# Very-long-chain (3R)-3-hydroxyacyl-CoA dehydratase 3 (HACD3), Bos taurus

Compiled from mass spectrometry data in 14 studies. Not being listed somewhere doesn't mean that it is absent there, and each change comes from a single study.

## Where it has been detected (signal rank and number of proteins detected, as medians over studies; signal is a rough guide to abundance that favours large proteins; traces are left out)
  myoblasts  #520 of 4800 (1 study)
  anterior pituitary  #500 of 3800 (1 study)
  liver  #440 of 720 (1 study)
  embryo  #690 of 1700 (1 study)
  8-12 cell embryo  #720 of 1600 (1 study)
  cumulus cells  #1000 of 2100 (1 study)
  MDBK cells (Bos taurus with Caprine alphaherpesvirus 1)  #1300 of 3100 (1 study)
  granulosa cells  #1600 of 4100 (1 study)
  MDBK cells  #1400 of 3100 (1 study)
  arcuate nucleus  #1700 of 4300 (1 study)
  4-6 cell embryo  #1100 of 1600 (1 study)
  kidney  #2300 of 5200 (1 study)
  blastocyst  #1600 of 2300 (1 study)
  sperm  #1700 of 2500 (1 study)
  testis  #2400 of 4400 (1 study)

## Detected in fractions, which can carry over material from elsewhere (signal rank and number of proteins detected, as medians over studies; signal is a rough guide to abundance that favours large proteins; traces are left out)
  rod outer segments, membranes  #580 of 2900 (1 study)